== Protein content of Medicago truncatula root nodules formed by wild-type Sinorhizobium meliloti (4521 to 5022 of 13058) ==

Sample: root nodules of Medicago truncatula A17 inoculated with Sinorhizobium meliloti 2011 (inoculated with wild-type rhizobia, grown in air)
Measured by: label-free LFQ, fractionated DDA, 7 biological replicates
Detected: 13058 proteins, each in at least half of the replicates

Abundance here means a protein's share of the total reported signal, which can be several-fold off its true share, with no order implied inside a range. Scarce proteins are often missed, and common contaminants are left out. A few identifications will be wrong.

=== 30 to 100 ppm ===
11405934 (DEAD-box ATP-dependent RNA helicase); 11406385 (SNARE-interacting KEULE-like protein); 11406415 (Transcription initiation factor IIF subunit alpha); 11406473 (Putative tetraspanin/Peripherin); 11406575 (Pathogenesis-related thaumatin family protein); 11406671 (Coronatine-insensitive protein); 11407767 (DNA-directed RNA polymerase II subunit RPB7); 11408166 (FMP32-like protein).
11408665 (Putative UDP-glucuronosyl/UDP-glucosyltransferase); 11408863 (Phenylpropenal double-bond reductase); 11409001 (MLP3.9 protein); 11409211 (Putative pyridoxal 5-phosphate synthase (Glutamine hydrolyzing)); 11409708 (Pyridine nucleotide-disulfide oxidoreductase domain protein); 11409815 (Zinc-binding protein); 11409904 (Patatin); 11410288 (4-hydroxy-4-methyl-2-oxoglutarate aldolase).
11410597 (Putative K domain-containing protein); 11410729 (O-acetylserine (Thiol) lyase); 11410784 (1-aminocyclopropane-1-carboxylate oxidase-like protein); 11410902 (GRIP domain protein); 11411203 (Chorismate synthase); 11411252 (Peptidyl-prolyl cis-trans isomerase D); 11411517 (Transcription initiation factor IIB); 11411590 (Putative acetyltransferase A, auxiliary subunit).
11412048 (Putative transcription factor C3H family); 11412282 (B3 domain transcription factor VRN1-like protein); 11412967 (Flowering time control FPA-like protein); 11413313 (p-loop nucleoside triphosphate hydrolase superfamily protein, putative); 11413655 (E2F/DP family winged-helix DNA-binding domain protein); 11413855 (Peroxidase); 11413919 (Calmodulin-binding transcription activator); 11414308 (Putative Longin-like domain-containing protein).
11414801 (Bacterial long-chain fatty acid CoA synthetase); 11415038 (Ferredoxin-dependent glutamate synthase); 11415192 (Suppressor-of-white-APricot splicing regulator, putative); 11415201 (PRA1 family protein); 11415492 (RINT-1/TIP-1 family protein); 11415714 (Macrophage migration inhibition factor-like protein); 11415768 (Putative tetratricopeptide-like helical domain-containing protein); 11415850 (Putative Rab-GTPase-TBC domain-containing protein).
11416176 (Lipid transfer protein); 11416416 (Peptide-methionine (R)-S-oxide reductase); 11416440 (Uroporphyrinogen decarboxylase); 11416697 (Proteasome subunit alpha type); 11416954 (Putative cyanohydrin beta-glucosyltransferase); 11417542 (Putative UAA transporter); 11417889 (LisH and RanBPM domain protein); 11418024 (Putative VPS9 domain-containing protein).
11418150 (Subtilisin-like serine protease); 11418222 (2OG-Fe(II) oxygenase family oxidoreductase); 11418334 (Flowering time control FCA-like protein); 11419136 (4-coumarate:CoA ligase-like protein); 11419143 (DNA-directed RNA polymerase II); 11419527 (Cell division FtsZ-like protein); 11419536 (Lysine decarboxylase family protein); 11419666 (Plant/F10M23-360 protein).
11419853 (1-aminocyclopropane-1-carboxylate oxidase); 11419954 (Acyl-CoA thioesterase, putative); 11420553 (Heat shock transcription factor A3); 11421182 (Acetolactate synthase); 11421211 (Putative Dim1 family, thioredoxin-like protein); 11421374 (MAP kinase kinase kinase); 11421564 (Copper chaperone); 11422104 (Transmembrane protein, putative).
11422155 (Zinc-binding alcohol dehydrogenase family protein); 11422470 (Plant-specific B3-DNA-binding domain protein); 11422923 (AT-hook motif nuclear-localized protein); 11423591 (Putative K domain-containing protein); 11424088 (Serine/Threonine kinase family protein); 11424167 (Anthocyanin 5-aromatic acyltransferase); 11424192 (Cleavage and polyadenylation specificity factor); 11424546 (Papain family cysteine protease).
11424590 (Rpp20 subunit of nuclear RNase MRP and P protein); 11425066 (Xyloglucanase-specific endoglucanase inhibitor protein); 11425464 (Homeodomain-like); 11425562 (Biotin/lipoyl attachment domain protein); 11425627 (Non-specific serine/threonine protein kinase); 11425763 (Outer membrane OMP85 family protein); 11426594 (Trm112p-like protein); 11427259 (Elongation factor P (EF-P), putative).
11427278 (Putative transcription factor interactor and regulator FHA-SMAD family); 11427429 (RAP annotation release 2, NERD domain protein); 11427699 (RNA polymerase II-binding domain protein); 11427804 (DNA gyrase subunit B); 11427858 (Peptidoglycan-binding LysM domain protein, putative); 11427992 (Putative peptidase S54, rhomboid domain-containing protein); 11428132 (Chitinase); 11428339 (Protein CLP1 homolog).
11429232 (Putative vinorine synthase); 11429236 (GT4); 11429265 (DNA gyrase subunit A); 11429425 (DNA-binding protein); 11429529 (Retinoblastoma-related protein); 11429569 (Phenazine biosynthesis PhzC/PhzF family protein); 11429686 (Peroxidase); 11429773 (Putative ribosomal protein L28).
11429865 (Ferrochelatase); 11430191 (Homoserine dehydrogenase); 11430329 (Protein kinase); 11430466 (Polyphosphoinositide-binding protein); 11430679 (Kinesin-like protein); 11430922 (OBERON-like protein); 11430997 (Putative nucleotide-binding alpha-beta plait domain-containing protein); 11431374 (Plant/F17M5-140 protein).
11431420 (LRR receptor-like kinase family protein); 11431538 (AIG2-like (Avirulence induced protein) family protein); 11431737 (AT-hook motif nuclear-localized protein); 11431774 (Ubiquitin family protein); 11431784 (Eukaryotic translation initiation factor SUI1-like protein); 11432141 (Uncharacterized protein); 11432354 (Putative polar-amino-acid-transporting ATPase); 11432500 (tRNA (guanine-N(7)-)-methyltransferase).
11432688 (HAUS augmin-like complex subunit-like protein); 11433060 (BZIP protein); 11433082 (Embryo-specific 3); 11433582 (Coatomer subunit zeta); 11434053 (Putative tripeptidyl-peptidase II); 11434138 (Phenylalanine ammonia-lyase); 11434267 (ATP synthase regulation protein NCA2); 11434378 (Beta-catenin-like protein).
11434478 (Peptidase inhibitor I9); 11435240 (Oxidoreductase family, NAD-binding rossmann fold protein); 11435339 (Late embryogenesis abundant protein); 11435598 (Mesoderm development candidate 2); 11436614 (L-ascorbate peroxidase); 11436629 (Copper ion-binding protein, putative); 11436943 (Putative HAD-like domain-containing protein); 11437593 (Peptidyl-tRNA hydrolase II (PTH2) family protein).
11437795 (Putative sphinganine-1-phosphate aldolase); 11438128 (Bile acid:sodium symporter); 11438307 (MACPF domain protein); 11438463 (Putative tetraspanin/Peripherin); 11438869 (alpha-1,2-Mannosidase); 11438963 (Methyltransferase PMT26-like protein, putative); 11439089 (Mitotic checkpoint protein BUB3); 11439651 (Glucose-6-phosphate 1-epimerase).
11439809 (Peptide-methionine (R)-S-oxide reductase); 11439930 (Putative WEB family protein); 11439953 (Putative mitochondrial carrier protein); 11440188 (Peroxin-14); 11440461 (Peroxidase); 11440544 (RNA recognition motif); 11440727 (Carboxypeptidase); 11441066 (DNA polymerase alpha subunit B).
11441148 (A49-like RNA polymerase I associated factor); 11441389 (Putative Zinc finger, ZPR1-type); 11441786 (Phosphoglycerate kinase); 11441838 (Ngg1 interacting factor-like 1 binding protein); 11442482 (LRR receptor-like kinase); 11442898 (ATP-dependent Clp protease regulatory subunit ClpX); 11443446 (BZIP family transcription factor); 11444078 (Flavin-containing monooxygenase).
11444272 (GLABRA 2 expression modulator-like protein); 11444317 (DNA-directed RNA polymerase); 11444733 (Lactoylglutathione lyase/glyoxalase I family protein); 11444743 (1-acyl-sn-glycerol-3-phosphate acyltransferase-like protein); 11445454 (Glucan endo-1,3-beta-glucosidase); 11445595 (Integral membrane HRF1 family protein); 11445630 (DUF642 family protein); 11445976 (PPR containing plant-like protein).
11446109 (Early-responsive to dehydration stress protein (ERD4)); 11446185 (U6 snRNA-associated Sm-like protein LSm3); 11446438 (Methylcrotonyl-CoA carboxylase beta chain, putative); 11446682 (Flavonol synthase/flavanone 3-hydroxylase); 11446710 (Putative transcription factor bZIP family); 11446722 (NLI interacting factor-like phosphatase); 11446762 (Ribulose bisphosphate carboxylase small chain); 25479420 (Equilibrative nucleoside transporter 6).
25479661 (Lysosomal cystine transporter family protein); 25480162 (Glycosyltransferase); 25481755 (Rab GTPase-like protein G3A); 25481940 (Class II knotted-like homeobox protein); 25482154 (Nuclear fusion defective protein, putative); 25482222 (Multi-copper oxidase-like protein); 25482253 (Branched-chain-amino-acid aminotransferase-like protein); 25482440 (Receptor-like kinase plant, putative).
25483859 (Calmodulin-binding family protein); 25483949 (Serine/threonine protein phosphatase 2A regulatory subunit); 25483969 (Heavy metal-associated domain protein); 25484035 (Importin subunit alpha); 25484260 (Peptidase S24/S26A/S26B/S26C family protein); 25484339 (Signal recognition particle 9 kDa protein); 25484470 (Phosphate-responsive 1 family protein); 25485210 (XS domain protein).
25485305 (Pyruvate kinase); 25485381 (Plant basic secretory protein (BSP) family protein); 25485565 (Putative Longin-like domain-containing protein); 25485719 (ABC transporter B family protein); 25485800 (Transmembrane protein, putative); 25486084 (ADP-ribosylation factor-like protein A1D); 25486199 (Peroxisomal membrane 22 kDa (Mpv17/PMP22) family protein); 25486489 (Putative RNA polymerase-associated protein Ctr9).
25486618 (Ubiquitin family protein); 25486918 (Defective in cullin neddylation protein); 25486985 (DUF946 family protein); 25487005 (Pathogenesis-related thaumatin family protein); 25487017 (Topoisomerase II-associated protein PAT1, putative); 25487048 (Glutathione S-transferase, amino-terminal domain protein); 25487515 (Arogenate dehydratase); 25487546 (Late embryogenesis abundant protein).
25487616 (Heat shock protein 70 (HSP70)-interacting protein, putative); 25487697 (Nuclear cap-binding protein subunit 2); 25488053 (CAP, cysteine-rich secretory protein, antigen 5); 25488176 (Cullin 3B); 25488303 (Calmodulin-binding protein); 25488305 (Transmembrane protein, putative); 25488361 (Glycoside hydrolase family 79 amino-terminal domain protein); 25488954 (Calmodulin-domain kinase CDPK protein).
25488961 (Putative transcription factor C2H2 family); 25489268 (Calcium-dependent lipid-binding (CaLB domain) family protein); 25489533 (E3 ubiquitin-protein ligase RGLG2-like protein); 25489816 (Putative transcription regulator IWS1 family); 25489942 (ATP-dependent Clp protease ATP-binding subunit); 25490107 (Putative aminoacyltransferase, E1 ubiquitin-activating enzyme); 25490161 (Putative symplekin); 25490592 (Cellulose synthase-like protein).
25491060 (Insulin-degrading enzyme); 25491134 (Acyl-CoA-binding domain protein); 25491180 (YGGT family protein); 25491273 (Defective in cullin neddylation protein); 25491367 (2-oxoglutarate-dependent dioxygenase); 25492370 (DNA ligase); 25492382 (Carboxypeptidase); 25492655 (Cyclin-like protein).
25493270 (Ubiquinol oxidase); 25493278 (Plant/MHJ24-14 protein); 25493462 (Pi-PLC X domain plant-like protein); 25493499 (Cadmium/zinc-transporting ATPase, putative); 25493521 (Metal transporter Nramp3 protein); 25493796 (Putative WW domain binding protein); 25494052 (Glycosyltransferase); 25494154 (Putative transcription factor WD40-like family).
25494197 (Threonine synthase-like protein); 25494198 (Putative transcription factor WD40-like family); 25494460 (Histone deacetylase); 25494470 (TF-B3 domain-containing protein); 25494706 (LAG1 longevity assurance-like protein); 25495085 (Ferredoxin-thioredoxin reductase, variable chain); 25495288 (Aldose 1-epimerase); 25496047 (Putative mitochondrial carrier protein).
25496079 (BZIP transcription factor); 25496619 (Protein DETOXIFICATION); 25496879 (Aspartic protease in GUARD CELL-like protein); 25496992 (Cytoplasmic-like arginine-tRNA ligase); 25497008 (LRR receptor-like kinase plant); 25497284 (DNA replication factor C complex subunit 3); 25497377 (Bark storage-like protein); 25498256 (GPI transamidase component PIG-S, related protein).
25498939 (COP9 signalosome complex subunit-like protein); 25499028 (Proteasome-like protein); 25499122 (Chalcone-flavanone isomerase family protein); 25499370 (Myb/SANT-like DNA-binding domain protein); 25499611 (Pectinesterase); 25500167 (Nuclear protein E3-3, putative); 25500441 (Transmembrane protein, putative); 25500650 (ORMDL family protein).
25500967 (Ubiquitin-related modifier 1 homolog); 25501481 (High affinity nitrate transporter 2.7); 25501752 (Polysaccharide biosynthesis protein); 25501988 (Membrane-anchored ubiquitin-fold protein); 25502758 (Putative transcription factor ssDNA-binding-TF family); A0A072TL29 (ELMO/CED-12 family protein); A0A072TNL6 (Phospholipase D alpha 1); A0A072TT98 (Myosin heavy chain, putative).
A0A072TTU0 (Auxilin-like protein); A0A072TTY2 (S-adenosylmethionine-dependent methyltransferase, putative); A0A072TXQ8 (Ras GTPase-activating binding-like protein); A0A072U098 (Putative tripeptidyl-peptidase II); A0A072U1F3 (NAD(P)-binding rossmann-fold protein); A0A072U2M9 (Zinc finger CCCH domain protein); A0A072U5F1 (Sister-chromatide cohesion protein); A0A072U702 (Casein lytic proteinase B3).
A0A072U7U5 (Serine/threonine protein phosphatase 2A regulatory subunit); A0A072U8J7 (Putative 5-(N(7)-methylguanosine 5-triphospho)-[mRNA] hydrolase); A0A072U904 (Double-stranded RNA-binding motif protein); A0A072UC56 (Leucine carboxyl methyltransferase 1 homolog); A0A072UCM6 (Glutamate decarboxylase); A0A072UD69 (tRNA (guanine-N(7)-)-methyltransferase non-catalytic subunit); A0A072UFM5 (SNF1-related kinase regulatory subunit beta-2); A0A072UFS4 (Putative ribosomal protein S18).
A0A072UG00 (Calcium-transporting ATPase); A0A072UKL1 (Putative transcription factor bHLH family); A0A072UKU4 (Plant/T7A14-6 protein); A0A072UP94 (Global transcription factor group protein); A0A072URC1 (Mitogen-activated protein kinase); A0A072US78 (Valacyclovir hydrolase, putative); A0A072UTL0 (Sister chromatid cohesion PDS5-like protein); A0A072UYR5 (Plant/F14D7-9 protein).
A0A072V376 (ATP-dependent zinc metalloprotease FTSH); A0A072V662 (Cytochrome P450 family ent-kaurenoic acid oxidase); A0A072VB81 (Vacuolar protein sorting-associated protein); A0A072VBM0 (Double-strand break repair protein); A0A072VCR6 (Embryo-specific protein); A0A072VDP6 (Putative Smr domain-containing protein); A0A072VFE5 (Inositol-pentakisphosphate 2-kinase); A0A072VH43 (Putative superoxide dismutase).
A0A072VHA7 (Putative calycin); A0A072VI47 (Putative CAP Gly-rich domain-containing protein); A0A072VIJ5 (Alpha/beta fold hydrolase); A0A072VJ38 (Carotenoid isomerase); A0A072VJN4 (Nodule-specific Glycine Rich Peptide); A0A072VLS8 (Ion channel pollux-like protein); A0A072VMB3 (50S ribosomal L15-like protein); A0A072VMB7 (Bet1-like SNARE protein 1-1).
A0A072VMK3 (Zinc finger C-x8-C-x5-C-x3-H type protein); A0A072VNK4 (Putative transcription factor WD40-like family); A0A072VR25 (Putative vacuole morphology and inheritance protein); A0A072VR82 (Nucleotidyltransferase); A2Q3R8 (Putative GOSR2/Membrin/Bos1); A2Q4Q1 (CIP7, related); A2Q5W7 (Acyl-CoA thioesterase, putative); A9YWR4 (DNA-binding protein, putative).
AKT1 (Inwardly rectifying potassium channel subunit); alaS2 (putative alanyl-tRNA synthetase) from Sinorhizobium meliloti; ald (putative alanine dehydrogenase oxidoreductase) from Sinorhizobium meliloti; B7FJE9 (Charged multivesicular body protein); B7FJZ5 (Inosine-uridine preferring nucleoside hydrolase); coaBC (putative coenzyme A biosynthesis bifunctional protein CoaBC : Phosphopantothenoylcysteine decarboxylase and Phosphopantothenate--cysteine ligase) from Sinorhizobium meliloti; cobL (putative precorrin-6Y C5,15-methyltransferase (decarboxylating) protein) from Sinorhizobium meliloti; CYN (Cyanate hydratase).
CYP83E9 (Cytochrome P450 family 71 protein); dapF (putative diaminopimelate epimerase) from Sinorhizobium meliloti; eda2 (putative KHG/KDPG aldolase) from Sinorhizobium meliloti; ehuB (ABC transporter,periplasmic ectoine/hydroxyectoine binding protein) from Sinorhizobium meliloti; emmC (Putative three-component response regulator,involved in exopolysaccharide production,motility and membrane stress response) from Sinorhizobium meliloti; frcA (Putative fructose ABC-type transport system,ATPase component) from Sinorhizobium meliloti; frk (putative fructokinase) from Sinorhizobium meliloti; G7I5H6 (2OG-Fe(II) oxygenase family oxidoreductase).
G7I9G8 (SART-1 family protein); G7I9M7 (DEAD-box ATP-dependent RNA helicase); G7IAV6 (Ferredoxin reductase-like NAD(P) binding domain protein); G7ID56 (Binding protein); G7IE70 (Transcription factor jumonji (JmjC) domain protein); G7IFT8 (Cinnamoyl-CoA reductase); G7IMH2 (Mov34/MPN/PAD-1 family protein); G7INL0 (Cellulose synthase-like protein D3).
G7IP34 (60S ribosomal protein L38A); G7IP72 (Exosome complex exonuclease RRP41); G7IQY3 (Putative non-specific serine/threonine protein kinase); G7IS12 (Putative Rab-GTPase-TBC domain-containing protein); G7J5H4 (Kinesin light chain); G7J680 (Proline-rich cell wall-like protein); G7J6K3 (Guanine nucleotide-binding protein beta subunit-like protein); G7J7F3 (PP2A regulatory subunit TAP46-like protein).
G7J9Z8 (2-nitropropane dioxygenase-like protein); G7JAM5 (Putative amino acid transporter, transmembrane domain-containing protein); G7JBR8 (Putative syntaxin-5, Sly1p-binding domain-containing protein); G7JLL8 (Aspartyl/asparaginyl-tRNA synthetase family protein); G7JQY1 (HVA22-like protein); G7K1E8 (RNA recognition motif protein, putative); G7K1K2 (Alpha/beta-hydrolase superfamily protein); G7K2I6 (Peptidyl-prolyl cis-trans isomerase-like protein).
G7K465 (LRR ribonuclease inhibitor domain protein); G7K4Y8 (Putative nuclear protein); G7K592 (Protein RER1); G7K7Q8 (Non-specific serine/threonine protein kinase); G7KIL3 (Cytochrome C oxidase copper chaperone); G7KKB8 (OPT family oligopeptide transporter); G7KKY6 (Pro-resilin, putative); G7KQE8 (PfkB family carbohydrate kinase).
G7KQL6 (Transmembrane protein, putative); G7KRU8 (Dephospho-CoA kinase); G7L5M9 (2OG-Fe(II) oxygenase family oxidoreductase); G7L7Y8 (Putative Foie gras liver health family 1); G7LE23 (30S ribosomal protein S5); G7LIU3 (RNA recognition motif 1 in plant MEI2-like protein); G7LJD0 (Plant/MCA23-20 protein); G8A026 (Calcium ion-binding protein).
GGPPS (Geranylgeranyl pyrophosphate synthase); glnD (Protein-PII uridylyltransferase) from Sinorhizobium meliloti; glnT (Glutamine synthetase III) from Sinorhizobium meliloti; gst15 (Putative glutathione S-transferase) from Sinorhizobium meliloti; hisC1 (Putative histidinol-phosphate aminotransferase) from Sinorhizobium meliloti; hisC4 (putative histidinol-phosphate aminotransferase) from Sinorhizobium meliloti; htpX (Putative protease transmembrane protein) from Sinorhizobium meliloti; I3SSW0 (Plastid lipid-associated protein).
IAR34 (Auxin conjugate hydrolase); ID:35916521 (Putative epimerase) from Sinorhizobium meliloti; ID:35917892 (aldehyde dehydrogenase) from Sinorhizobium meliloti; ID:35919027 (hypothetical protein) from Sinorhizobium meliloti; ID:35919487 (hypothetical protein) from Sinorhizobium meliloti; ID:35919647 (Acyl-CoA transferase) from Sinorhizobium meliloti; ID:35921224 (hypothetical protein) from Sinorhizobium meliloti; ID:35921409 (hypothetical protein,HicB family) from Sinorhizobium meliloti.
ID:35922548 (hypothetical protein) from Sinorhizobium meliloti; ID:35934496 (putative sugar ABC transporter,ATP-binding protein) from Sinorhizobium meliloti; ID:35935048 (Malate dehydrogenase) from Sinorhizobium meliloti; ID:35935102 (Putative opine dehydrogenase) from Sinorhizobium meliloti; ID:35935245 (Putative transcriptional regulator) from Sinorhizobium meliloti; ID:35936409 (Hypothetical protein) from Sinorhizobium meliloti; ID:35936501 (Putative L-fucose mutarotase) from Sinorhizobium meliloti; ID:35936691 (HAD-superfamily hydrolase) from Sinorhizobium meliloti.
ID:35937466 (hypothetical protein) from Sinorhizobium meliloti; ID:35937656 (Putative iron uptake ABC transporter periplasmic solute-binding protein precursor) from Sinorhizobium meliloti; ID:35965265 (Putative lytic murein transglycosylase A) from Sinorhizobium meliloti; ID:35965471 (Putative methylated-DNA--protein-cysteine methyltransferase transcription regulator) from Sinorhizobium meliloti; ID:35965511 (Putative ATP-binding ABC transporter) from Sinorhizobium meliloti; ID:35965517 (putative ABC transporter) from Sinorhizobium meliloti; ID:35965526 (putative amidase) from Sinorhizobium meliloti; ID:35965604 (D-isomer specific 2-hydroxyacid dehydrogenase family protein) from Sinorhizobium meliloti.
ID:35965652 (Putative oxidoreductase transmembrane protein) from Sinorhizobium meliloti; ID:35965689 (hypothetical protein) from Sinorhizobium meliloti; ID:35965704 (Putative tetrapyrrole methylase) from Sinorhizobium meliloti; ID:35965787 (Putative peptidase) from Sinorhizobium meliloti; ID:35966324 (Hypothetical protein) from Sinorhizobium meliloti; ID:35966332 (Inositol monophosphatase family protein) from Sinorhizobium meliloti; ID:35966344 (putative trimethylamine methyltransferase family protein) from Sinorhizobium meliloti; ID:35966434 (hypothetical protein) from Sinorhizobium meliloti.
ID:35966608 (Putative heat shock protein) from Sinorhizobium meliloti; ID:35966887 (hypothetical protein) from Sinorhizobium meliloti; ID:35966891 (Putative cytochrome P450-like monooxygenase) from Sinorhizobium meliloti; ID:35967081 (hypothetical protein) from Sinorhizobium meliloti; ID:35967228 (Putative zinc metalloprotease) from Sinorhizobium meliloti; ID:35967295 (Conserved hypothetical signal peptide protein) from Sinorhizobium meliloti; ID:35967474 (Hypothetical protein signal peptide transmembrane) from Sinorhizobium meliloti; ID:35967526 (hypothetical protein) from Sinorhizobium meliloti.
ID:35967633 (Inositol monophosphatase family protein) from Sinorhizobium meliloti; ID:35967760 (hypothetical protein) from Sinorhizobium meliloti; ID:35968100 (Putative acetyltransferase) from Sinorhizobium meliloti; ID:35968357 (Two-component response regulator) from Sinorhizobium meliloti; ID:35968384 (Putative polynucleotide adenylyltransferase) from Sinorhizobium meliloti; ID:35968438 (Omega-amino acid--pyruvate aminotransferase) from Sinorhizobium meliloti; ID:35968501 (Multidrug resistance protein) from Sinorhizobium meliloti; ID:35968570 (Dimethylglycine dehydrogenase) from Sinorhizobium meliloti.
ID:35968794 (Aminotransferase,class III) from Sinorhizobium meliloti; ID:35968875 (hypothetical protein) from Sinorhizobium meliloti; ID:35968878 (Hypothetical protein) from Sinorhizobium meliloti; ID:35969215 (Putative glycerol-3-phosphate and glycerol ABC transporter,ATP-binding component) from Sinorhizobium meliloti; ID:35973066 (hypothetical protein) from Sinorhizobium meliloti; ID:35973293 (Conserved hypothetical signal peptide protein) from Sinorhizobium meliloti; kdgK (Putative 2-dehydro-3-deoxygluconokinase) from Sinorhizobium meliloti; lexA (Putative LexA repressor transcription regulator) from Sinorhizobium meliloti.
lppA (Putative outer membrane protein precursor) from Sinorhizobium meliloti; lpxA (putative acyl-[acyl-carrier-protein]--UDP-N-acetyl glucosamine O-acyltransferase (UDP-N-acetylglucosamine acyltransferase)) from Sinorhizobium meliloti; moaD (putative molybdopterin MPT converting factor,subunit 1 protein) from Sinorhizobium meliloti; mocA (Putative oxidoreductase) from Sinorhizobium meliloti; mraW (putative S-adenosyl-L-methionine-dependent methyltransferase) from Sinorhizobium meliloti; MTR_1g017520 (Pre-mRNA-processing 40A-like protein); MTR_1g022360 (Nuclear fusion defective-like protein); MTR_1g038340 (DExH-box splicing factor-binding site protein).
MTR_1g042200 (Nodule Cysteine-Rich (NCR) secreted peptide); MTR_1g042940 (Nodule Cysteine-Rich (NCR) secreted peptide); MTR_1g088375 (Poly [ADP-ribose] polymerase); MTR_1g100980 (Signal peptide peptidase-like protein); MTR_1g114490 (ATP-dependent RNA helicase DHX8); MTR_1g114520 (Anthranilate synthase alpha 1); MTR_2g010540 (Putative S-adenosyl-L-methionine-dependent methyltransferase); MTR_2g037980 (Clathrin assembly plant-like protein).
MTR_2g048630 (Regulator of nonsense transcripts-like protein); MTR_2g062610 (Carboxyl-terminal peptidase); MTR_2g104570 (Nodule Cysteine-Rich (NCR) secreted peptide); MTR_3g009520 (UDP-glucosyltransferase, putative); MTR_3g091040 (DnaJ heat shock amino-terminal domain protein); MTR_3g096900 (Beta-galactosidase); MTR_3g107920 (50S ribosomal protein L4, bacterial/organelle protein); MTR_3g462060 (Import receptor subunit TOM7-1).
MTR_4g100800 (Agenet domain protein); MTR_4g115350 (CCR4-NOT transcription complex subunit-like protein); MTR_4g131350 (XH/XS domain protein); MTR_4g134510 (PHD finger alfin-like protein); MTR_5g022790 (ATP synthase, A subunit); MTR_5g032030 (Uncharacterized protein); MTR_5g046240 (RPAP1-like, carboxy-terminal protein); MTR_5g069410 (Calcium ion-binding protein).
MTR_5g096820 (Galactinol-raffinose galactosyltransferase); MTR_6g015780 (RALF); MTR_6g048290 (PPPDE thiol peptidase family protein, putative); MTR_6g079650 (Putative BolA protein); MTR_7g055763 (Nodule Cysteine-Rich (NCR) secreted peptide); MTR_7g055863 (Transcriptional activator FHA1); MTR_7g088740 (4-alpha-glucanotransferase DPE2); MTR_7g096020 (Guanylate-binding family protein).
MTR_7g102920 (Protein phosphatase 2A regulatory B subunit family protein); MTR_7g111780 (GDSL-like lipase/acylhydrolase); MTR_7g406950 (HEAT repeat 5B-like protein); MTR_8g092100 (Spatacsin_C domain-containing protein); MYC2 (Basic helix loop helix (BHLH) family transcription factor); ndvA (Beta-1-->2glucan export ATP-binding protein) from Sinorhizobium meliloti; nifN (NifN Nitrogenase Fe-Mo cofactor biosynthesis protein) from Sinorhizobium meliloti; nifS (Putative cysteine desulfurase) from Sinorhizobium meliloti.
NOOT1 (BTB/POZ domain and ankyrin repeat-containing protein NOOT1); PAP1 (Purple acid phosphatase); pdxH (putative pyridoxamine 5-phosphate oxidase (PNP/PMP oxidase)) from Sinorhizobium meliloti; pepN (putative aminopeptidase N) from Sinorhizobium meliloti; phoC (Phosphate uptake ABC transporter ATP-binding protein) from Sinorhizobium meliloti; phoE (Phosphate uptake ABC transporter permease) from Sinorhizobium meliloti; phoT (Phosphate uptake ABC transporter permease) from Sinorhizobium meliloti; pip1 (Putative proline iminopeptidase) from Sinorhizobium meliloti.
pntB (putative NAD(P) transhydrogenase subunit beta transmembrane protein) from Sinorhizobium meliloti; potG (putative putrescine transport ATP-binding protein) from Sinorhizobium meliloti; pyrD (putative dihydroorotate dehydrogenase (dihydroorotate oxidase)) from Sinorhizobium meliloti; Q2HV32 (Cellular retinaldehyde binding/alpha-tocopherol transport); RAN (Importin beta-3, putative); repA3 (putative replication protein) from Sinorhizobium meliloti; rkpG (Putative acyltransferase) from Sinorhizobium meliloti; rppH (Putative RNA pyrophosphohydrolase) from Sinorhizobium meliloti.
SEO-F2 (Putative thioredoxin-like, sieve element occlusion); sqp2 (Putative squalene monooxygenase); supA (Putative ABC transporter periplasmic sugar-binding protein) from Sinorhizobium meliloti; thiG (Putative thiamine biosynthesis protein) from Sinorhizobium meliloti; trpA (putative tryptophan synthase alpha chain) from Sinorhizobium meliloti; xylA (putative xylose isomerase) from Sinorhizobium meliloti.